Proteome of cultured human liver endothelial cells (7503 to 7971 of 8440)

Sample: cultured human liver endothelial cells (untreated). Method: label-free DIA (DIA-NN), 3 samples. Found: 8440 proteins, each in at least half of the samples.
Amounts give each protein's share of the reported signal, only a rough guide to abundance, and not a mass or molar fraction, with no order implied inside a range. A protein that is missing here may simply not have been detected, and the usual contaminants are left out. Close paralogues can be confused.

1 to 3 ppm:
Symbol,Accession,Protein
ABITRAM,Q9NX38,Protein Abitram
ABRAXAS1,Q6UWZ7,BRCA1-A complex subunit Abraxas 1
ACKR3,P25106,Atypical chemokine receptor 3
ADAMTS15,Q8TE58,A disintegrin and metalloproteinase with thrombospondin motifs 15
ADAMTS3/ADAMTS2,O15072,A disintegrin and metalloproteinase with thrombospondin motifs 3
ADAT1,Q9BUB4,tRNA-specific adenosine deaminase 1
ADAT2,Q7Z6V5,tRNA-specific adenosine deaminase 2
ADCK1,Q86TW2,AarF domain-containing protein kinase 1
ADCY3,O60266,Adenylate cyclase type 3
ADCY9,O60503,Adenylate cyclase type 9
ADSS1,Q8N142,Adenylosuccinate synthetase isozyme 1
ALDH8A1,Q9H2A2,2-aminomuconic semialdehyde dehydrogenase
ALPK3,Q96L96,Alpha-protein kinase 3
AMACR,Q9UHK6,Alpha-methylacyl-CoA racemase
ANGEL2,Q5VTE6,Protein angel homolog 2
ANKIB1,Q9P2G1,Ankyrin repeat and IBR domain-containing protein 1
ANO8,Q9HCE9,Anoctamin-8
ANTXR1,Q9H6X2,Anthrax toxin receptor 1
AP1AR,Q63HQ0,AP-1 complex-associated regulatory protein
APLF,Q8IW19,Aprataxin and PNK-like factor
APOBEC3B,Q9UH17,DNA dC->dU-editing enzyme APOBEC-3B
ARF1,P84077,ADP-ribosylation factor 1
ARFGEF3,Q5TH69,Brefeldin A-inhibited guanine nucleotide-exchange protein 3
ARID3A,Q99856,AT-rich interactive domain-containing protein 3A
ASPHD2,Q6ICH7,Aspartate beta-hydroxylase domain-containing protein 2
ATP11B,Q9Y2G3,Phospholipid-transporting ATPase IF
ATXN7L3,Q14CW9,Ataxin-7-like protein 3
AURKB,Q96GD4,Aurora kinase B
BANP,Q8N9N5,Protein BANP
BARGIN/SH3BP1,Q6ZT62,Bargin
BAZ2B,Q9UIF8,Bromodomain adjacent to zinc finger domain protein 2B
BBS1,Q8NFJ9,BBSome complex member BBS1
BBS7,Q8IWZ6,BBSome complex member BBS7
BCL9,O00512,B-cell CLL/lymphoma 9 protein
BLTP1,Q2LD37,Bridge-like lipid transfer protein family member 1
BLTP3B,A0JNW5,Bridge-like lipid transfer protein family member 3B
BMI1,P35226,Polycomb complex protein BMI-1
BRF1,Q92994,Transcription factor IIIB 90 kDa subunit
BRMS1L,Q5PSV4,Breast cancer metastasis-suppressor 1-like protein
BRPF3,Q9ULD4,Bromodomain and PHD finger-containing protein 3
BTBD19,C9JJ37,BTB/POZ domain-containing protein 19
BTBD2,Q9BX70,BTB/POZ domain-containing protein 2
C1orf43,Q9BWL3,Protein C1orf43
CACHD1,Q5VU97,VWFA and cache domain-containing protein 1
CALHM2,Q9HA72,Calcium homeostasis modulator protein 2
CCBE1,Q6UXH8,Collagen and calcium-binding EGF domain-containing protein 1
CCDC106,Q9BWC9,Coiled-coil domain-containing protein 106
CCDC28A,Q8IWP9,Coiled-coil domain-containing protein 28A
CCND3,P30281,G1/S-specific cyclin-D3
CCNL2,Q96S94,Cyclin-L2
CD14,P08571,Monocyte differentiation antigen CD14
CDK5RAP2,Q96SN8,CDK5 regulatory subunit-associated protein 2
CDPF1,Q6NVV7,Cysteine-rich DPF motif domain-containing protein 1
CENPI,Q92674,Centromere protein I
CEP290,O15078,Centrosomal protein of 290 kDa
CEP78,Q5JTW2,Centrosomal protein of 78 kDa
CFAP36,Q96G28,Cilia- and flagella-associated protein 36
CFAP410,O43822,Cilia- and flagella-associated protein 410
CHAF1A,Q13111,Chromatin assembly factor 1 subunit A
CHD6,Q8TD26,Chromodomain-helicase-DNA-binding protein 6
CHEK1,O14757,Serine/threonine-protein kinase Chk1
CHML,P26374,Rab proteins geranylgeranyltransferase component A 2
CHST3,Q7LGC8,Carbohydrate sulfotransferase 3
CHTF18,Q8WVB6,Chromosome transmission fidelity protein 18 homolog
CIB1,Q99828,Calcium and integrin-binding protein 1
CINP,Q9BW66,Cyclin-dependent kinase 2-interacting protein
CISD3,P0C7P0,"CDGSH iron-sulfur domain-containing protein 3, mitochondrial"
CLASRP,Q8N2M8,CLK4-associating serine/arginine rich protein
CLCN5,P51795,H(+)/Cl(-) exchange transporter 5
CLEC1A,Q8NC01,C-type lectin domain family 1 member A
CLK2,P49760,Dual specificity protein kinase CLK2
CLMN,Q96JQ2,Calmin
CLN8,Q9UBY8,Protein CLN8
CNKSR3,Q6P9H4,Connector enhancer of kinase suppressor of ras 3
CPEB4,Q17RY0,Cytoplasmic polyadenylation element-binding protein 4
CRACR2A,Q9BSW2,EF-hand calcium-binding domain-containing protein 4B
CREB3L1,Q96BA8,Cyclic AMP-responsive element-binding protein 3-like protein 1
CTDSPL,O15194,CTD small phosphatase-like protein
CWC25,Q9NXE8,Pre-mRNA-splicing factor CWC25 homolog
CWF19L2,Q2TBE0,CWF19-like protein 2
CXCR4,P61073,C-X-C chemokine receptor type 4
DBNDD1,Q9H9R9,Dysbindin domain-containing protein 1
DCAF10,Q5QP82,DDB1- and CUL4-associated factor 10
DDHD1,Q8NEL9,Phospholipase DDHD1
DEF8,Q6ZN54,Differentially expressed in FDCP 8 homolog
DEPP1,Q9NTK1,Protein DEPP1
DGKE,P52429,Diacylglycerol kinase epsilon
DHX34,Q14147,Probable ATP-dependent RNA helicase DHX34
DIP2C,Q9Y2E4,Disco-interacting protein 2 homolog C
DNAAF9,Q5TEA3,Dynein axonemal assembly factor 9
DOK3,Q7L591,Docking protein 3
DPH6,Q7L8W6,Diphthine--ammonia ligase
DSCC1,Q9BVC3,Sister chromatid cohesion protein DCC1
DSTYK,Q6XUX3,Dual serine/threonine and tyrosine protein kinase
DXO,O77932,Decapping and exoribonuclease protein
DYNC1I1,O14576,Cytoplasmic dynein 1 intermediate chain 1
EAPP,Q56P03,E2F-associated phosphoprotein
ECM1,Q16610,Extracellular matrix protein 1
EDEM1,Q92611,ER degradation-enhancing alpha-mannosidase-like protein 1
EDRF1,Q3B7T1,Erythroid differentiation-related factor 1
EEF1AKMT4,P0DPD7,EEF1A lysine methyltransferase 4
EEF2KMT,Q96G04,Protein-lysine N-methyltransferase EEF2KMT
EFNA5,P52803,Ephrin-A5
EFNB3,Q15768,Ephrin-B3
ELK1,P19419,ETS domain-containing protein Elk-1
EPC1,Q9H2F5,Enhancer of polycomb homolog 1
ERICH1,Q86X53,Glutamate-rich protein 1
ETV3,P41162,ETS translocation variant 3
EZH2,Q15910,Histone-lysine N-methyltransferase EZH2
FAAP100,Q0VG06,Fanconi anemia core complex-associated protein 100
FAM117B,Q6P1L5,Protein FAM117B
FAM151B,Q6UXP7,Protein FAM151B
FAM171B,Q6P995,Protein FAM171B
FAM193A,P78312,Protein FAM193A
FAM219B,Q5XKK7,Protein FAM219B
FBLN7,Q53RD9,Fibulin-7
FBRS,Q9HAH7,Probable fibrosin-1
FBXL19,Q6PCT2,F-box/LRR-repeat protein 19
FBXO17,Q96EF6,F-box only protein 17
FBXO9,Q9UK97,F-box only protein 9
FBXW2,Q9UKT8,F-box/WD repeat-containing protein 2
FBXW5,Q969U6,F-box/WD repeat-containing protein 5
FEM1B,Q9UK73,Protein fem-1 homolog B
FHIT,P49789,Bis(5'-adenosyl)-triphosphatase
FLRT3,Q9NZU0,Leucine-rich repeat transmembrane protein FLRT3
FNIP1,Q8TF40,Folliculin-interacting protein 1
FOXJ2,Q9P0K8,Forkhead box protein J2
FOXP4,Q8IVH2,Forkhead box protein P4
FRA10AC1,Q70Z53,Protein FRA10AC1
FRMD4B,Q9Y2L6,FERM domain-containing protein 4B
FST,P19883,Follistatin
FUT4,P22083,"Alpha-(1,3)-fucosyltransferase 4"
FZR1,Q9UM11,Fizzy-related protein homolog
GATA6,Q92908,Transcription factor GATA-6
GATAD1,Q8WUU5,GATA zinc finger domain-containing protein 1
GINM1,Q9NU53,Glycoprotein integral membrane protein 1
GLB1L,Q6UWU2,Beta-galactosidase-1-like protein
GLCCI1,Q86VQ1,Glucocorticoid-induced transcript 1 protein
GLIPR1,P48060,Glioma pathogenesis-related protein 1
GORAB,Q5T7V8,RAB6-interacting golgin
GPAM,Q9HCL2,"Glycerol-3-phosphate acyltransferase 1, mitochondrial"
GPATCH1,Q9BRR8,G patch domain-containing protein 1
GPT2,Q8TD30,Alanine aminotransferase 2
GSTCD,Q8NEC7,Glutathione S-transferase C-terminal domain-containing protein
GTF2H2C,Q6P1K8,General transcription factor IIH subunit 2-like protein
GTPBP2,Q9BX10,GTP-binding protein 2
HACE1,Q8IYU2,E3 ubiquitin-protein ligase HACE1
HAUS2,Q9NVX0,HAUS augmin-like complex subunit 2
HBP1,O60381,HMG box-containing protein 1
HDAC10,Q969S8,Polyamine deacetylase HDAC10
HECA,Q9UBI9,Headcase protein homolog
HERPUD2,Q9BSE4,Homocysteine-responsive endoplasmic reticulum-resident ubiquitin-like domain member 2 protein
HES1,Q14469,Transcription factor HES-1
HEXD,Q8WVB3,Hexosaminidase D
HMGN3,Q15651,High mobility group nucleosome-binding domain-containing protein 3
HOMER1,Q86YM7,Homer protein homolog 1
HOPX,Q9BPY8,Homeodomain-only protein
HVCN1,Q96D96,Voltage-gated hydrogen channel 1
ICE2,Q659A1,Little elongation complex subunit 2
IFI30,P13284,Gamma-interferon-inducible lysosomal thiol reductase
IFIT1,P09914,Antiviral innate immune response effector IFIT1
IFNAR2,P48551,Interferon alpha/beta receptor 2
IFT43,Q96FT9,Intraflagellar transport protein 43 homolog
IFT57,Q9NWB7,Intraflagellar transport protein 57 homolog
IFT88,Q13099,Intraflagellar transport protein 88 homolog
IL10RB,Q08334,Interleukin-10 receptor subunit beta
IL17RA,Q96F46,Interleukin-17 receptor A
ING1,Q9UK53,Inhibitor of growth protein 1
ING3,Q9NXR8,Inhibitor of growth protein 3
INHBA,P08476,Inhibin beta A chain
INPP4B,O15327,Inositol polyphosphate 4-phosphatase type II
INPP5B,P32019,"Type II inositol 1,4,5-trisphosphate 5-phosphatase"
IRAK2,O43187,Interleukin-1 receptor-associated kinase-like 2
ITFG2,Q969R8,KICSTOR complex protein ITFG2
ITGA4,P13612,Integrin alpha-4
ITGB1BP1,O14713,Integrin beta-1-binding protein 1
ITPRIPL2,Q3MIP1,"Inositol 1,4,5-trisphosphate receptor-interacting protein-like 2"
JMJD4,Q9H9V9,2-oxoglutarate and iron-dependent oxygenase JMJD4
JMY,Q8N9B5,Junction-mediating and -regulatory protein
KANSL1,Q7Z3B3,KAT8 regulatory NSL complex subunit 1
KANSL3,Q9P2N6,KAT8 regulatory NSL complex subunit 3
KAT14,Q9H8E8,Cysteine-rich protein 2-binding protein
KAT6A,Q92794,Histone acetyltransferase KAT6A
KATNBL1,Q9H079,KATNB1-like protein 1
KCTD20,Q7Z5Y7,BTB/POZ domain-containing protein KCTD20
KCTD3,Q9Y597,BTB/POZ domain-containing protein KCTD3
KDM1B,Q8NB78,Lysine-specific histone demethylase 2
KIF14,Q15058,Kinesin-like protein KIF14
KIFC1,Q9BW19,Kinesin-like protein KIFC1
KIFC3,Q9BVG8,Kinesin-like protein KIFC3
KLF13,Q9Y2Y9,Krueppel-like factor 13
KLHDC2,Q9Y2U9,Kelch domain-containing protein 2
KLHL12,Q53G59,Kelch-like protein 12
KLHL3,Q9UH77,Kelch-like protein 3
L3MBTL2,Q969R5,Lethal(3)malignant brain tumor-like protein 2
LDB1,Q86U70,LIM domain-binding protein 1
LIMS2,Q7Z4I7,LIM and senescent cell antigen-like-containing domain protein 2
LNX2,Q8N448,Ligand of Numb protein X 2
LRP8,Q14114,Low-density lipoprotein receptor-related protein 8
LRRC28,Q86X40,Leucine-rich repeat-containing protein 28
LTO1,Q8WV07,Protein LTO1 homolog
LY96,Q9Y6Y9,Lymphocyte antigen 96
LYPD1,Q8N2G4,Ly6/PLAUR domain-containing protein 1
LYRM1,O43325,LYR motif-containing protein 1
LYST,Q99698,Lysosomal-trafficking regulator
MAML1,Q92585,Mastermind-like protein 1
MAPDA,Q6DHV7,N6-Methyl-AMP deaminase
MAPK8IP3,Q9UPT6,C-Jun-amino-terminal kinase-interacting protein 3
MARK4,Q96L34,MAP/microtubule affinity-regulating kinase 4
MAST2,Q6P0Q8,Microtubule-associated serine/threonine-protein kinase 2
MBLAC1,A4D2B0,Metallo-beta-lactamase domain-containing protein 1
MBP,P02686,Myelin basic protein
MCRS1,Q96EZ8,Microspherule protein 1
MCUR1,Q96AQ8,Mitochondrial calcium uniporter regulator 1
MED28,Q9H204,Mediator of RNA polymerase II transcription subunit 28
MEF2A/MEF2C/MEF2D,Q02078,Myocyte-specific enhancer factor 2A
MEIS1/MEIS2,O00470,Homeobox protein Meis1
METTL25,Q8N6Q8,Probable methyltransferase-like protein 25
METTL8,Q9H825,"tRNA N(3)-cytidine methyltransferase METTL8, mitochondrial"
MEX3B,Q6ZN04,RNA-binding protein MEX3B
MEX3C,Q5U5Q3,RNA-binding E3 ubiquitin-protein ligase MEX3C
MICB,Q29980,MHC class I polypeptide-related sequence B
MIER2,Q8N344,Mesoderm induction early response protein 2
MIS12,Q9H081,Protein MIS12 homolog
MKRN1,Q9UHC7,E3 ubiquitin-protein ligase makorin-1
MNT,Q99583,Max-binding protein MNT
MPPE1,Q53F39,Metallophosphoesterase 1
MPV17L2,Q567V2,Mpv17-like protein 2
MRM2,Q9UI43,"rRNA methyltransferase 2, mitochondrial"
MTERF3,Q96E29,"Transcription termination factor 3, mitochondrial"
MTFMT,Q96DP5,"Methionyl-tRNA formyltransferase, mitochondrial"
MTNAP1,Q9BSJ5,Mitochondrial nucleoid-associated protein 1
MTO1,Q9Y2Z2,"5-taurinomethyluridine-[tRNA] synthase subunit MTO1, mitochondrial"
MTRF1L,Q9UGC7,"Peptide chain release factor 1-like, mitochondrial"
NAF1,Q96HR8,H/ACA ribonucleoprotein complex non-core subunit NAF1
NAV3,Q8IVL0,Neuron navigator 3
NBEAL1,Q6ZS30,Neurobeachin-like protein 1
NCAPD3,P42695,Condensin-2 complex subunit D3
NCF1B,A6NI72,Putative neutrophil cytosol factor 1B
NDN,Q99608,Necdin
NDUFAF6,Q330K2,"NADH dehydrogenase (ubiquinone) complex I, assembly factor 6"
NECTIN3,Q9NQS3,Nectin-3
NEIL2,Q969S2,Endonuclease 8-like 2
NFATC4,Q14934,"Nuclear factor of activated T-cells, cytoplasmic 4"
NFE2L1,Q14494,Endoplasmic reticulum membrane sensor NFE2L1
NKIRAS1,Q9NYS0,NF-kappa-B inhibitor-interacting Ras-like protein 1
NOTCH4,Q99466,Neurogenic locus notch homolog protein 4
NOX4,Q9NPH5,NADPH oxidase 4
NPR1,P16066,Atrial natriuretic peptide receptor 1
NPR2,P20594,Atrial natriuretic peptide receptor 2
NPRL2,Q8WTW4,GATOR1 complex protein NPRL2
NR2C1,P13056,Nuclear receptor subfamily 2 group C member 1
NRDE2,Q9H7Z3,Nuclear exosome regulator NRDE2
NRSN2,Q9GZP1,Neurensin-2
NSD2,O96028,Histone-lysine N-methyltransferase NSD2
NTAQ1,Q96HA8,Protein N-terminal glutamine amidohydrolase
NUDT12,Q9BQG2,NAD-capped RNA hydrolase NUDT12
NUDT22,Q9BRQ3,Uridine diphosphate glucose pyrophosphatase NUDT22
NXT1,Q9UKK6,NTF2-related export protein 1
OAF,Q86UD1,Out at first protein homolog
OBSL1,O75147,Obscurin-like protein 1
OFD1,O75665,Centriole and centriolar satellite protein OFD1
OGFOD2,Q6N063,2-oxoglutarate and iron-dependent oxygenase domain-containing protein 2
OGFRL1,Q5TC84,Opioid growth factor receptor-like protein 1
OMA1,Q96E52,"Metalloendopeptidase OMA1, mitochondrial"
ORC1,Q13415,Origin recognition complex subunit 1
ORMDL1,Q9P0S3,ORM1-like protein 1
OTUD5,Q96G74,OTU domain-containing protein 5
PABIR1,Q96E09,PPP2R1A-PPP2R2A-interacting phosphatase regulator 1
PAGR1,Q9BTK6,PAXIP1-associated glutamate-rich protein 1
PAPLN,O95428,Papilin
PARD3B,Q8TEW8,Partitioning defective 3 homolog B
PARP16,Q8N5Y8,Protein mono-ADP-ribosyltransferase PARP16
PARP2,Q9UGN5,Poly [ADP-ribose] polymerase 2
PBX1,P40424,Pre-B-cell leukemia transcription factor 1
PCDH7,O60245,Protocadherin-7
PCDHGA11,Q9Y5H2,Protocadherin gamma-A11
PCDHGB4/PCDHGB5,Q9UN71,Protocadherin gamma-B4
PCDHGB5,Q9Y5G0,Protocadherin gamma-B5
PCGF6,Q9BYE7,Polycomb group RING finger protein 6
PDCD7,Q8N8D1,Programmed cell death protein 7
PDE7B,Q9NP56,"3',5'-cyclic-AMP phosphodiesterase 7B"
PER1,O15534,Period circadian protein homolog 1
PGK2,P07205,Phosphoglycerate kinase 2
PHETA1,Q8N4B1,Sesquipedalian-1
PHETA2,Q6ICB4,Sesquipedalian-2
PHF12,Q96QT6,PHD finger protein 12
PHF21A,Q96BD5,PHD finger protein 21A
PIAS2,O75928,E3 SUMO-protein ligase PIAS2
PIBF1,Q8WXW3,Progesterone-induced-blocking factor 1
PIGQ,Q9BRB3,Phosphatidylinositol N-acetylglucosaminyltransferase subunit Q
PIK3R2,O00459,Phosphatidylinositol 3-kinase regulatory subunit beta
PKNOX1,P55347,Homeobox protein PKNOX1
PKP2,Q99959,Plakophilin-2
PLEKHA2,Q9HB19,Pleckstrin homology domain-containing family A member 2
PLEKHB2,Q96CS7,Pleckstrin homology domain-containing family B member 2
PLEKHJ1,Q9NW61,Pleckstrin homology domain-containing family J member 1
PLK1,P53350,Serine/threonine-protein kinase PLK1
PLPP2,O43688,Phospholipid phosphatase 2
PLTP,P55058,Phospholipid transfer protein
PLXNA4,Q9HCM2,Plexin-A4
PMS1,P54277,PMS1 protein homolog 1
POLI,Q9UNA4,DNA polymerase iota
POLR3G,O15318,DNA-directed RNA polymerase III subunit RPC7
POLR3H,Q9Y535,DNA-directed RNA polymerase III subunit RPC8
PRICKLE1,Q96MT3,Prickle-like protein 1
PRKX,P51817,cAMP-dependent protein kinase catalytic subunit PRKX
PRMT6,Q96LA8,Protein arginine N-methyltransferase 6
PRMT7,Q9NVM4,Protein arginine N-methyltransferase 7
PROSER1,Q86XN7,Proline and serine-rich protein 1
PRTFDC1,Q9NRG1,Phosphoribosyltransferase domain-containing protein 1
PTCD1,O75127,"Pentatricopeptide repeat-containing protein 1, mitochondrial"
PTOV1,Q86YD1,Prostate tumor-overexpressed gene 1 protein
PWWP2A,Q96N64,PWWP domain-containing protein 2A
PWWP3A,Q2TAK8,PWWP domain-containing DNA repair factor 3A
PXMP4,Q9Y6I8,Peroxisomal membrane protein 4
R3HCC1L,Q7Z5L2,Coiled-coil domain-containing protein R3HCC1L
RAB38,P57729,Ras-related protein Rab-38
RACGAP1,Q9H0H5,Rac GTPase-activating protein 1
RAD54L2,Q9Y4B4,Helicase ARIP4
RALGAPA1,Q6GYQ0,Ral GTPase-activating protein subunit alpha-1
RAPGEF5,Q92565,Rap guanine nucleotide exchange factor 5
RASA4,O43374,Ras GTPase-activating protein 4
RASGRP3,Q8IV61,Ras guanyl-releasing protein 3
RASSF3,Q86WH2,Ras association domain-containing protein 3
RAVER2,Q9HCJ3,Ribonucleoprotein PTB-binding 2
RC3H2,Q9HBD1,Roquin-2
RCAN1,P53805,Calcipressin-1
RENBP,P51606,N-acylglucosamine 2-epimerase
REST,Q13127,RE1-silencing transcription factor
RFTN2,Q52LD8,Raftlin-2
RFX2,P48378,DNA-binding protein RFX2
RGPD5,Q99666,RANBP2-like and GRIP domain-containing protein 5/6
RHOF,Q9HBH0,Rho-related GTP-binding protein RhoF
RILPL2,Q969X0,RILP-like protein 2
RINL,Q6ZS11,Ras and Rab interactor-like protein
RLIM,Q9NVW2,E3 ubiquitin-protein ligase RLIM
RNF115,Q9Y4L5,E3 ubiquitin-protein ligase RNF115
RNF130,Q86XS8,E3 ubiquitin-protein ligase RNF130
RNF187,Q5TA31,E3 ubiquitin-protein ligase RNF187
RNF216,Q9NWF9,E3 ubiquitin-protein ligase RNF216
RNPEPL1,Q9HAU8,Aminopeptidase RNPEPL1
RPUSD3,Q6P087,Mitochondrial mRNA pseudouridine synthase RPUSD3
RUNX1,Q01196,Runt-related transcription factor 1
RUSC2,Q8N2Y8,AP-4 complex accessory subunit RUSC2
RXRA/RXRB,P19793,Retinoic acid receptor RXR-alpha
SCAI,Q8N9R8,Protein SCAI
SCAPER,Q9BY12,S phase cyclin A-associated protein in the endoplasmic reticulum
SDC4,P31431,Syndecan-4
SELE,P16581,E-selectin
SEMA3G,Q9NS98,Semaphorin-3G
SEMA4B,Q9NPR2,Semaphorin-4B
SENP2,Q9HC62,Sentrin-specific protease 2
SERAC1,Q96JX3,Protein SERAC1
SERGEF,Q9UGK8,Secretion-regulating guanine nucleotide exchange factor
SESN3,P58005,Sestrin-3
SGCB,Q16585,Beta-sarcoglycan
SH3BP5L,Q7L8J4,SH3 domain-binding protein 5-like
SIKE1,Q9BRV8,Suppressor of IKBKE 1
SLC25A28,Q96A46,Mitoferrin-2
SLC25A30,Q5SVS4,Kidney mitochondrial carrier protein 1
SLC25A35,Q3KQZ1,Solute carrier family 25 member 35
SLC25A44,Q96H78,Solute carrier family 25 member 44
SLC35E2B,P0CK96,Solute carrier family 35 member E2B
SLC35F2,Q8IXU6,Solute carrier family 35 member F2
SLC38A5,Q8WUX1,Sodium-coupled neutral amino acid transporter 5
SLC39A7,Q92504,Zinc transporter SLC39A7
SLC5A6,Q9Y289,Sodium-dependent multivitamin transporter
SLC9A7,Q96T83,Sodium/hydrogen exchanger 7
SMCR8,Q8TEV9,Guanine nucleotide exchange protein SMCR8
SMPD2,O60906,Sphingomyelin phosphodiesterase 2
SNRNP48,Q6IEG0,U11/U12 small nuclear ribonucleoprotein 48 kDa protein
SNX16,P57768,Sorting nexin-16
SOS2,Q07890,Son of sevenless homolog 2
SP2,Q02086,Transcription factor Sp2
SPECC1,Q5M775,Cytospin-B
SPNS2,Q8IVW8,Sphingosine-1-phosphate transporter SPNS2
SPOP,O43791,Speckle-type POZ protein
STAB2,Q8WWQ8,Stabilin-2
STAP2,Q9UGK3,Signal-transducing adaptor protein 2
STARD3,Q14849,StAR-related lipid transfer protein 3
STON2,Q8WXE9,Stonin-2
SULF1,Q8IWU6,Extracellular sulfatase Sulf-1
SYDE1,Q6ZW31,Rho GTPase-activating protein SYDE1
TAB3,Q8N5C8,TGF-beta-activated kinase 1 and MAP3K7-binding protein 3
TADA2B,Q86TJ2,Transcriptional adapter 2-beta
TADA3,O75528,Transcriptional adapter 3
TAF1,P21675,Transcription initiation factor TFIID subunit 1
TAF3,Q5VWG9,Transcription initiation factor TFIID subunit 3
TAF5L,O75529,TAF5-like RNA polymerase II p300/CBP-associated factor-associated factor 65 kDa subunit 5L
TASOR2,Q5VWN6,Protein TASOR 2
TBC1D12,O60347,TBC1 domain family member 12
TBC1D25,Q3MII6,TBC1 domain family member 25
TBC1D30,Q9Y2I9,TBC1 domain family member 30
TBKBP1,A7MCY6,TANK-binding kinase 1-binding protein 1
TCEA2,Q15560,Transcription elongation factor A protein 2
THAP12,O43422,52 kDa repressor of the inhibitor of the protein kinase
TLR3,O15455,Toll-like receptor 3
TMEM120B,A0PK00,Transmembrane protein 120B
TMEM131L,A2VDJ0,Transmembrane protein 131-like
TMEM135,Q86UB9,Transmembrane protein 135
TMEM248,Q9NWD8,Transmembrane protein 248
TMEM260,Q9NX78,Protein O-mannosyl-transferase TMEM260
TMEM38B,Q9NVV0,Trimeric intracellular cation channel type B
TMEM94,Q12767,Transmembrane protein 94
TNC,P24821,Tenascin
TNFRSF10A,O00220,Tumor necrosis factor receptor superfamily member 10A
TNIP2,Q8NFZ5,TNFAIP3-interacting protein 2
TONSL,Q96HA7,Tonsoku-like protein
TOP3A,Q13472,DNA topoisomerase 3-alpha
TOPBP1,Q92547,DNA topoisomerase 2-binding protein 1
TP53,P04637,Cellular tumor antigen p53
TPCN2,Q8NHX9,Two pore channel protein 2
TPGS1,Q6ZTW0,Tubulin polyglutamylase complex subunit 1
TPRA1,Q86W33,Transmembrane protein adipocyte-associated 1
TRNAU1AP,Q9NX07,tRNA selenocysteine 1-associated protein 1
TRUB2,O95900,"Pseudouridylate synthase TRUB2, mitochondrial"
TSPYL4,Q9UJ04,Testis-specific Y-encoded-like protein 4
TTF1,Q15361,Transcription termination factor 1
TTF2,Q9UNY4,Transcription termination factor 2
TTK,P33981,Dual specificity protein kinase TTK
TUT1,Q9H6E5,Speckle targeted PIP5K1A-regulated poly(A) polymerase
TWNK,Q96RR1,Twinkle mtDNA helicase
TXNRD3,Q86VQ6,Thioredoxin reductase 3
TYW1,Q9NV66,S-adenosyl-L-methionine-dependent tRNA 4-demethylwyosine synthase TYW1
UBXN8,O00124,UBX domain-containing protein 8
UQCC3,Q6UW78,Ubiquinol-cytochrome-c reductase complex assembly factor 3
USP31,Q70CQ4,Ubiquitin carboxyl-terminal hydrolase 31
USP46,P62068,Ubiquitin carboxyl-terminal hydrolase 46
VAV3,Q9UKW4,Guanine nucleotide exchange factor VAV3
VPS72,Q15906,Vacuolar protein sorting-associated protein 72 homolog
VSIG10,Q8N0Z9,V-set and immunoglobulin domain-containing protein 10
VSIR,Q9H7M9,V-type immunoglobulin domain-containing suppressor of T-cell activation
WDR24,Q96S15,GATOR2 complex protein WDR24
WDR35,Q9P2L0,WD repeat-containing protein 35
WNK4,Q96J92,Serine/threonine-protein kinase WNK4
WRAP73,Q9P2S5,WD repeat-containing protein WRAP73
WRN,Q14191,Bifunctional 3'-5' exonuclease/ATP-dependent helicase WRN
WWOX,Q9NZC7,WW domain-containing oxidoreductase
WWP1,Q9H0M0,NEDD4-like E3 ubiquitin-protein ligase WWP1
XPR1,Q9UBH6,Solute carrier family 53 member 1
YDJC,A8MPS7,Carbohydrate deacetylase
YIPF1,Q9Y548,Protein YIPF1
YJU2B,P13994,Probable splicing factor YJU2B
ZBTB11,O95625,Zinc finger and BTB domain-containing protein 11
ZBTB33,Q86T24,Transcriptional regulator Kaiso
ZBTB40,Q9NUA8,Zinc finger and BTB domain-containing protein 40
ZCCHC24,Q8N2G6,Zinc finger CCHC domain-containing protein 24
ZCCHC4,Q9H5U6,rRNA N(6)-adenosine-methyltransferase ZCCHC4
ZDHHC17,Q8IUH5,Palmitoyltransferase ZDHHC17
ZDHHC4,Q9NPG8,Palmitoyltransferase ZDHHC4
ZFAND5,O76080,AN1-type zinc finger protein 5
ZFP64,Q9NTW7,Zinc finger protein 64
ZHX1,Q9UKY1,Zinc fingers and homeoboxes protein 1
ZKSCAN8,Q15776,Zinc finger protein with KRAB and SCAN domains 8
ZNF281,Q9Y2X9,Zinc finger protein 281
ZNF362,Q5T0B9,Zinc finger protein 362
ZNF444,Q8N0Y2,Zinc finger protein 444
ZNF48,Q96MX3,Zinc finger protein 48
ZNF511,Q8NB15,Zinc finger protein 511
ZNF532,Q9HCE3,Zinc finger protein 532
ZNF627,Q7L945,Zinc finger protein 627
ZNF770,Q6IQ21,Zinc finger protein 770
ZNF792,Q3KQV3,Zinc finger protein 792
ZNHIT3,Q15649,Zinc finger HIT domain-containing protein 3
ZNRF1,Q8ND25,E3 ubiquitin-protein ligase ZNRF1
ZRSR2P1/ZRSR2,Q15695,U2 small nuclear ribonucleoprotein auxiliary factor 35 kDa subunit-related protein 1
ZSCAN18,Q8TBC5,Zinc finger and SCAN domain-containing protein 18
ZSCAN26,Q16670,Zinc finger and SCAN domain-containing protein 26